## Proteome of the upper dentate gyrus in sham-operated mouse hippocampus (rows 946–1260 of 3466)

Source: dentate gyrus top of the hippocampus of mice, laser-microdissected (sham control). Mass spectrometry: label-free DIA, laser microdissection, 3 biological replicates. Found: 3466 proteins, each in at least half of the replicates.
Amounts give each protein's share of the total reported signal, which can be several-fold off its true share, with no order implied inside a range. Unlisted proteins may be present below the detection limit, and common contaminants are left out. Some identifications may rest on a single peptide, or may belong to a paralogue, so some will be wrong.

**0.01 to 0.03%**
Gene	Accession	Protein name
Aak1	Q3UHJ0	AP2-associated protein kinase 1
Acaa2	Q8BWT1	3-ketoacyl-CoA thiolase, mitochondrial
Acadm	P45952	Medium-chain specific acyl-CoA dehydrogenase, mitochondrial
Acat2	Q8CAY6	Acetyl-CoA acetyltransferase, cytosolic
Acly	Q91V92	ATP-citrate synthase
Aco1	P28271	Cytoplasmic aconitate hydratase
Acsbg1	Q99PU5	Long-chain-fatty-acid--CoA ligase ACSBG1
Adam23	Q9R1V7	Disintegrin and metalloproteinase domain-containing protein 23
Adh5	P28474	Alcohol dehydrogenase class-3
Aifm1	Q9Z0X1	Apoptosis-inducing factor 1, mitochondrial
Ajm1	A2AJA9	Apical junction component 1 homolog
Ak4	Q9WUR9	Adenylate kinase 4, mitochondrial
Ak5	Q920P5	Adenylate kinase isoenzyme 5
Akr7a2	Q8CG76	Aflatoxin B1 aldehyde reductase member 2
Aldh1b1	Q9CZS1	Aldehyde dehydrogenase X, mitochondrial
Ampd2	Q9DBT5	AMP deaminase 2
Ank3	G5E8K5	Ankyrin-3
Anp32b	Q9EST5	Acidic leucine-rich nuclear phosphoprotein 32 family member B
Ap1g1	P22892	AP-1 complex subunit gamma-1
Ap1m1	P35585	AP-1 complex subunit mu-1
Apoo	Q9DCZ4	MICOS complex subunit Mic26
Arf6	P62331	ADP-ribosylation factor 6
Arhgap1	Q5FWK3	Rho GTPase-activating protein 1
Arl8a	Q8VEH3	ADP-ribosylation factor-like protein 8A
Arl8b	Q9CQW2	ADP-ribosylation factor-like protein 8B
Armc10	Q9D0L7	Armadillo repeat-containing protein 10
Arsb	P50429	Arylsulfatase B
Atl1	Q8BH66	Atlastin-1
Atl3	Q91YH5	Atlastin-3
Atp1b3	P97370	Sodium/potassium-transporting ATPase subunit beta-3
Atp5mf	P56135	ATP synthase F(0) complex subunit f, mitochondrial
B1ARW8	B1ARW8	Uncharacterized protein C1orf122 homolog
Bicd2	Q921C5	Protein bicaudal D homolog 2
Bles03	Q8VD62	UPF0696 protein C11orf68 homolog
Blvra	Q9CY64	Biliverdin reductase A
Bphl	Q8R164	Serine hydrolase BPHL
Bpnt1	Q9Z0S1	3'(2'),5'-bisphosphate nucleotidase 1
Btf3l4	Q9CQH7	Transcription factor BTF3 homolog 4
C1qb	P14106	Complement C1q subcomponent subunit B
C2cd2l	Q80X80	Phospholipid transfer protein C2CD2L
Cacnb4	Q8R0S4	Voltage-dependent L-type calcium channel subunit beta-4
Capn2	O08529	Calpain-2 catalytic subunit
Capns1	O88456	Calpain small subunit 1
Cask	O70589	Peripheral plasma membrane protein CASK
Caskin1	Q6P9K8	Caskin-1
Cbr3	Q8K354	Carbonyl reductase [NADPH] 3
Cct2	P80314	T-complex protein 1 subunit beta
Cct6a	P80317	T-complex protein 1 subunit zeta
Cct7	P80313	T-complex protein 1 subunit eta
Cdc42	P60766	Cell division control protein 42 homolog
Celf1	P28659	CUGBP Elav-like family member 1
Chordc1	Q9D1P4	Cysteine and histidine-rich domain-containing protein 1
Clpp	O88696	ATP-dependent Clp protease proteolytic subunit, mitochondrial
Cmpk2	Q3U5Q7	UMP-CMP kinase 2, mitochondrial
Col4a2	P08122	Collagen alpha-2(IV) chain
Copb2	O55029	Coatomer subunit beta'
Cops4	O88544	COP9 signalosome complex subunit 4
Coro7	Q9D2V7	Coronin-7
Cox5b	P19536	Cytochrome c oxidase subunit 5B, mitochondrial
Cpe	Q00493	Carboxypeptidase E
Cpsf6	Q6NVF9	Cleavage and polyadenylation specificity factor subunit 6
Crip2	Q9DCT8	Cysteine-rich protein 2
Cse1l	Q9ERK4	Exportin-2
Cstb	Q62426	Cystatin-B
Cul3	Q9JLV5	Cullin-3
Cul5	Q9D5V5	Cullin-5
Cyria	Q8BHZ0	CYFIP-related Rac1 interactor A
Cyrib	Q921M7	CYFIP-related Rac1 interactor B
Cyth1	Q9QX11	Cytohesin-1
Dagla	Q6WQJ1	Diacylglycerol lipase-alpha
Dbi	P31786	Acyl-CoA-binding protein
Dbt	P53395	Lipoamide acyltransferase component of branched-chain alpha-keto acid dehydrogenase complex, mitochondrial
Dctn1	O08788	Dynactin subunit 1
Dctn3	Q9Z0Y1	Dynactin subunit 3
Ddost	O54734	Dolichyl-diphosphooligosaccharide--protein glycosyltransferase 48 kDa subunit
Ddx1	Q91VR5	ATP-dependent RNA helicase DDX1
Dhrs1	Q99L04	Dehydrogenase/reductase SDR family member 1
Dnajb6	O54946	DnaJ homolog subfamily B member 6
Dnajc11	Q5U458	DnaJ homolog subfamily C member 11
Dnajc6	Q80TZ3	Auxilin
Dstn	Q9R0P5	Destrin
Dtna	Q9D2N4	Dystrobrevin alpha
Dync1i1	O88485	Cytoplasmic dynein 1 intermediate chain 1
Dync1li1	Q8R1Q8	Cytoplasmic dynein 1 light intermediate chain 1
Eef1d	P57776	Elongation factor 1-delta
Ehd3	Q9QXY6	EH domain-containing protein 3
Eif2s1	Q6ZWX6	Eukaryotic translation initiation factor 2 subunit 1
Eif2s3x	Q9Z0N1	Eukaryotic translation initiation factor 2 subunit 3, X-linked
Eif3a	P23116	Eukaryotic translation initiation factor 3 subunit A
Eif3e	P60229	Eukaryotic translation initiation factor 3 subunit E
Eif3f	Q9DCH4	Eukaryotic translation initiation factor 3 subunit F
Eif3g	Q9Z1D1	Eukaryotic translation initiation factor 3 subunit G
Eif3k	Q9DBZ5	Eukaryotic translation initiation factor 3 subunit K
Eif4a2	P10630	Eukaryotic initiation factor 4A-II
Eif4g1	Q6NZJ6	Eukaryotic translation initiation factor 4 gamma 1
Eif5a	P63242	Eukaryotic translation initiation factor 5A-1
Epha4	Q03137	Ephrin type-A receptor 4
Erc2	Q6PH08	ERC protein 2
Erp29	P57759	Endoplasmic reticulum resident protein 29
Farp1	F8VPU2	FERM, ARHGEF and pleckstrin domain-containing protein 1
Fbl	P35550	rRNA 2'-O-methyltransferase fibrillarin
Fbxl16	A2RT62	F-box/LRR-repeat protein 16
Fgf1	P61148	Fibroblast growth factor 1
Ftl1	P29391	Ferritin light chain 1
Fubp1	Q91WJ8	Far upstream element-binding protein 1
Gabbr2	Q80T41	Gamma-aminobutyric acid type B receptor subunit 2
Gad1	P48318	Glutamate decarboxylase 1
Gk	Q64516	Glycerol kinase
Glod4	Q9CPV4	Glyoxalase domain-containing protein 4
Gmps	Q3THK7	GMP synthase [glutamine-hydrolyzing]
Gng7	Q61016	Guanine nucleotide-binding protein G(I)/G(S)/G(O) subunit gamma-7
Gpm6b	P35803	Neuronal membrane glycoprotein M6-b
Grb2	Q60631	Growth factor receptor-bound protein 2
Gsn	P13020	Gelsolin
Gstp1	P19157	Glutathione S-transferase P 1
Guk1	Q64520	Guanylate kinase
Hadh	Q61425	Hydroxyacyl-coenzyme A dehydrogenase, mitochondrial
Hdgfl3	Q9JMG7	Hepatoma-derived growth factor-related protein 3
Hdhd2	Q3UGR5	Haloacid dehalogenase-like hydrolase domain-containing protein 2
Hnrnpa1	P49312	Heterogeneous nuclear ribonucleoprotein A1
Hnrnpll	Q921F4	Heterogeneous nuclear ribonucleoprotein L-like
Hopx	Q8R1H0	Homeodomain-only protein
Hsbp1	Q9CQZ1	Heat shock factor-binding protein 1
Hspa1b/Hspa1a	P17879	Heat shock 70 kDa protein 1B
Ilf2	Q9CXY6	Interleukin enhancer-binding factor 2
Ipo7	Q9EPL8	Importin-7
Irgq	Q8VIM9	Immunity-related GTPase family Q protein
Ivd	Q9JHI5	Isovaleryl-CoA dehydrogenase, mitochondrial
Kcnip1	Q9JJ57	A-type potassium channel modulatory protein KCNIP1
Khdrbs1	Q60749	KH domain-containing, RNA-binding, signal transduction-associated protein 1
Kif5c	P28738	Kinesin heavy chain isoform 5C
Klc2	O88448	Kinesin light chain 2
Kpna4	O35343	Importin subunit alpha-3
L1cam	P11627	Neural cell adhesion molecule L1
Lancl1	O89112	Glutathione S-transferase LANCL1
Lap3	Q9CPY7	Cytosol aminopeptidase
Lasp1	Q61792	LIM and SH3 domain protein 1
Lin7b	O88951	Protein lin-7 homolog B
Lonp1	Q8CGK3	Lon protease homolog, mitochondrial
Lrrc7	Q80TE7	Leucine-rich repeat-containing protein 7
Maoa	Q64133	Amine oxidase [flavin-containing] A
Map1s	Q8C052	Microtubule-associated protein 1S
Mapre2	Q8R001	Microtubule-associated protein RP/EB family member 2
Meioc	A2AG06	Meiosis-specific coiled-coil domain-containing protein MEIOC
Micu3	Q9CTY5	Calcium uptake protein 3, mitochondrial
Mien1	Q9CQ86	Migration and invasion enhancer 1
Mif	P34884	Macrophage migration inhibitory factor
Mpst	Q99J99	3-mercaptopyruvate sulfurtransferase
Mrps16	Q9CPX7	Small ribosomal subunit protein bS16m
Mta2	Q9R190	Metastasis-associated protein MTA2
Mtcl3	Q6NZL0	Microtubule cross-linking factor 3
Mtfp1	Q9CRB8	Mitochondrial fission process protein 1
Mtx1	P47802	Metaxin-1
Myo18a	Q9JMH9	Unconventional myosin-XVIIIa
Nars1	Q8BP47	Asparagine--tRNA ligase, cytoplasmic
Nat14	Q8BVG8	Probable N-acetyltransferase 14
Ncald	Q91X97	Neurocalcin-delta
Nceh1	Q8BLF1	Neutral cholesterol ester hydrolase 1
Ndrg4	Q8BTG7	Protein NDRG4
Ndufa1	O35683	NADH dehydrogenase [ubiquinone] 1 alpha subcomplex subunit 1
Ndufa7	Q9Z1P6	NADH dehydrogenase [ubiquinone] 1 alpha subcomplex subunit 7
Ndufab1	Q9CR21	Acyl carrier protein, mitochondrial
Ndufb1	P0DN34	NADH dehydrogenase [ubiquinone] 1 beta subcomplex subunit 1
Ndufb4	Q9CQC7	NADH dehydrogenase [ubiquinone] 1 beta subcomplex subunit 4
Ndufb6	Q3UIU2	NADH dehydrogenase [ubiquinone] 1 beta subcomplex subunit 6
Ndufb9	Q9CQJ8	NADH dehydrogenase [ubiquinone] 1 beta subcomplex subunit 9
Ndufs6	P52503	NADH dehydrogenase [ubiquinone] iron-sulfur protein 6, mitochondrial
Ndufs7	Q9DC70	NADH dehydrogenase [ubiquinone] iron-sulfur protein 7, mitochondrial
Necab2	Q91ZP9	N-terminal EF-hand calcium-binding protein 2
Nefh	P19246	Neurofilament heavy polypeptide
Nfia	Q02780	Nuclear factor 1 A-type
Nif3l1	Q9EQ80	NIF3-like protein 1
Nptn	P97300	Neuroplastin
Nptx1	Q62443	Neuronal pentraxin-1
Nrxn1	Q9CS84	Neurexin-1
Nrxn3	Q6P9K9	Neurexin-3
Ntrk3	Q6VNS1	NT-3 growth factor receptor
Nucks1	Q80XU3	Nuclear ubiquitous casein and cyclin-dependent kinase substrate 1
Nudc	O35685	Nuclear migration protein nudC
Numbl	O08919	Numb-like protein
Oat	P29758	Ornithine aminotransferase, mitochondrial
Oga	Q9EQQ9	Protein O-GlcNAcase
Pacsin2	Q9WVE8	Protein kinase C and casein kinase substrate in neurons protein 2
Pck2	Q8BH04	Phosphoenolpyruvate carboxykinase [GTP], mitochondrial
Pcsk1n	Q9QXV0	ProSAAS
Pcyt2	Q922E4	Ethanolamine-phosphate cytidylyltransferase
Pde2a	Q922S4	cGMP-dependent 3',5'-cyclic phosphodiesterase
Pdk3	Q922H2	[Pyruvate dehydrogenase (acetyl-transferring)] kinase isozyme 3, mitochondrial
Pfas	Q5SUR0	Phosphoribosylformylglycinamidine synthase
Pgbd5	D3YZI9	PiggyBac transposable element-derived protein 5
Pgls	Q9CQ60	6-phosphogluconolactonase
Pin1	Q9QUR7	Peptidyl-prolyl cis-trans isomerase NIMA-interacting 1
Pip4k2a	O70172	Phosphatidylinositol 5-phosphate 4-kinase type-2 alpha
Pip4k2c	Q91XU3	Phosphatidylinositol 5-phosphate 4-kinase type-2 gamma
Pitpnb	P53811	Phosphatidylinositol transfer protein beta isoform
Pitpnm1	O35954	Membrane-associated phosphatidylinositol transfer protein 1
Plpbp	Q9Z2Y8	Pyridoxal phosphate homeostasis protein
Plxna4	Q80UG2	Plexin-A4
Pmm1	O35621	Phosphomannomutase 1
Por	P37040	NADPH--cytochrome P450 reductase
Ppfia2	Q8BSS9	Liprin-alpha-2
Ppp1cb	P62141	Serine/threonine-protein phosphatase PP1-beta catalytic subunit
Ppp2r2b	Q6ZWR4	Serine/threonine-protein phosphatase 2A 55 kDa regulatory subunit B beta isoform
Prkca	P20444	Protein kinase C alpha type
Psma4	Q9R1P0	Proteasome subunit alpha type-4
Psma6	Q9QUM9	Proteasome subunit alpha type-6
Psmb4	P99026	Proteasome subunit beta type-4
Psmb8	P28063	Proteasome subunit beta type-8
Psmc3	O88685	26S proteasome regulatory subunit 6A
Psmc5	P62196	26S proteasome regulatory subunit 8
Psmd11	Q8BG32	26S proteasome non-ATPase regulatory subunit 11
Psmd6	Q99JI4	26S proteasome non-ATPase regulatory subunit 6
Psmd8	Q9CX56	26S proteasome non-ATPase regulatory subunit 8
Psph	Q99LS3	Phosphoserine phosphatase
Ptbp2	Q91Z31	Polypyrimidine tract-binding protein 2
Ptges3	Q9R0Q7	Prostaglandin E synthase 3
Ptpre	P49446	Receptor-type tyrosine-protein phosphatase epsilon
Pts	Q9R1Z7	6-pyruvoyl tetrahydrobiopterin synthase
Purb	O35295	Transcriptional regulator protein Pur-beta
Rab23	P35288	Ras-related protein Rab-23
Rab3gap2	Q8BMG7	Rab3 GTPase-activating protein non-catalytic subunit
Rab4b	Q91ZR1	Ras-related protein Rab-4B
Ranbp1	P34022	Ran-specific GTPase-activating protein
Rapgef4	Q9EQZ6	Rap guanine nucleotide exchange factor 4
Rbbp4	Q60972	Histone-binding protein RBBP4
Rbm14	Q8C2Q3	RNA-binding protein 14
Rbm3	O89086	RNA-binding protein 3
Rbx1	P62878	E3 ubiquitin-protein ligase RBX1
Rcc2	Q8BK67	Protein RCC2
Rdx	P26043	Radixin
Rims1	Q99NE5	Regulating synaptic membrane exocytosis protein 1
Rnh1	Q91VI7	Ribonuclease inhibitor
Rpl10	Q6ZWV3	Large ribosomal subunit protein uL16
Rpl14	Q9CR57	Large ribosomal subunit protein eL14
Rpl3	P27659	Large ribosomal subunit protein uL3
Rpl36a	P83882	Large ribosomal subunit protein eL42
Rplp2	P99027	Large ribosomal subunit protein P2
Rpn2	Q9DBG6	Dolichyl-diphosphooligosaccharide--protein glycosyltransferase subunit 2
Rps24	P62849	Small ribosomal subunit protein eS24
Ruvbl2	Q9WTM5	RuvB-like 2
Ryr2	E9Q401	Ryanodine receptor 2
Sacm1l	Q9EP69	Phosphatidylinositol-3-phosphatase SAC1
Scn1b	P97952	Sodium channel regulatory subunit beta-1
Sec22b	O08547	Vesicle-trafficking protein SEC22b
Serbp1	Q9CY58	SERPINE1 mRNA-binding protein 1
Sez6l2	Q4V9Z5	Seizure 6-like protein 2
Sf3b3	Q921M3	Splicing factor 3B subunit 3
Sgip1	Q8VD37	SH3-containing GRB2-like protein 3-interacting protein 1
Sh3bgrl2	Q8BG73	SH3 domain-binding glutamic acid-rich-like protein 2
Sh3glb1	Q9JK48	Endophilin-B1
Shank1	D3YZU1	SH3 and multiple ankyrin repeat domains protein 1
Shisa7	Q8C3Q5	Protein shisa-7
Sirt2	Q8VDQ8	NAD-dependent protein deacetylase sirtuin-2
Slc25a11	Q9CR62	Mitochondrial 2-oxoglutarate/malate carrier protein
Slc44a2	Q8BY89	Choline transporter-like protein 2
Slc4a4	O88343	Electrogenic sodium bicarbonate cotransporter 1
Slc6a11	P31650	Sodium- and chloride-dependent GABA transporter 3
Slc6a17	Q8BJI1	Sodium-dependent neutral amino acid transporter SLC6A17
Slc8a1	P70414	Sodium/calcium exchanger 1
Snca	O55042	Alpha-synuclein
Snd1	Q78PY7	Staphylococcal nuclease domain-containing protein 1
Snrpd2	P62317	Small nuclear ribonucleoprotein Sm D2
Sort1	Q6PHU5	Sortilin
Sptb	P15508	Spectrin beta chain, erythrocytic
Srgap3	Q812A2	SLIT-ROBO Rho GTPase-activating protein 3
Srr	Q9QZX7	Serine racemase
Srsf5	O35326	Serine/arginine-rich splicing factor 5
Ssr4	Q62186	Translocon-associated protein subunit delta
Stoml2	Q99JB2	Stomatin-like protein 2, mitochondrial
Stxbp5	Q8K400	Syntaxin-binding protein 5
Suox	Q8R086	Sulfite oxidase, mitochondrial
Tbc1d10b	Q8BHL3	TBC1 domain family member 10B
Tbcb	Q9D1E6	Tubulin-folding cofactor B
Tbcc	Q8VCN9	Tubulin-specific chaperone C
Tecr	Q9CY27	Very-long-chain enoyl-CoA reductase
Them6	Q80ZW2	Protein THEM6
Thop1	Q8C1A5	Thimet oligopeptidase
Tollip	Q9QZ06	Toll-interacting protein
Tom1	O88746	Target of Myb1 membrane trafficking protein
Tpp2	Q64514	Tripeptidyl-peptidase 2
Trappc5	Q9CQA1	Trafficking protein particle complex subunit 5
Trim2	Q9ESN6	Tripartite motif-containing protein 2
Tspan7	Q62283	Tetraspanin-7
Twf1	Q91YR1	Twinfilin-1
Txnl1	Q8CDN6	Thioredoxin-like protein 1
U2af2	P26369	Splicing factor U2AF 65 kDa subunit
Ube2d1	P61080	Ubiquitin-conjugating enzyme E2 D1
Ube2k	P61087	Ubiquitin-conjugating enzyme E2 K
Ube2l3	P68037	Ubiquitin-conjugating enzyme E2 L3
Ube2m	P61082	NEDD8-conjugating enzyme Ubc12
Ube2o	Q6ZPJ3	(E3-independent) E2 ubiquitin-conjugating enzyme UBE2O
Ubl4a	P21126	Ubiquitin-like protein 4A
Ugp2	Q91ZJ5	UTP--glucose-1-phosphate uridylyltransferase
Uimc1	Q5U5Q9	BRCA1-A complex subunit RAP80
Unc13a	Q4KUS2	Protein unc-13 homolog A
Vapb	Q9QY76	Vesicle-associated membrane protein-associated protein B
Vat1	Q62465	Synaptic vesicle membrane protein VAT-1 homolog
Vps29	Q9QZ88	Vacuolar protein sorting-associated protein 29
Wbp2	P97765	WW domain-binding protein 2
Wdr37	Q8CBE3	WD repeat-containing protein 37
Wipf3	P0C7L0	WAS/WASL-interacting protein family member 3
Yars1	Q91WQ3	Tyrosine--tRNA ligase, cytoplasmic
Ykt6	Q9CQW1	Synaptobrevin homolog YKT6

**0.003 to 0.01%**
Gene	Accession	Protein name
Aldh1a1	P24549	Aldehyde dehydrogenase 1A1
Apmap	Q9D7N9	Adipocyte plasma membrane-associated protein
Crk	Q64010	Adapter molecule crk
Ggt7	Q99JP7	Glutathione hydrolase 7
Hsd17b12	O70503	Very-long-chain 3-oxoacyl-CoA reductase
Idh1	O88844	Isocitrate dehydrogenase [NADP] cytoplasmic
Pa2g4	P50580	Proliferation-associated protein 2G4
Pak2	Q8CIN4	Serine/threonine-protein kinase PAK 2
Pdia6	Q922R8	Protein disulfide-isomerase A6
Rabl6	Q5U3K5	Rab-like protein 6
Rpl21	O09167	Large ribosomal subunit protein eL21
Tpm1	P58771	Tropomyosin alpha-1 chain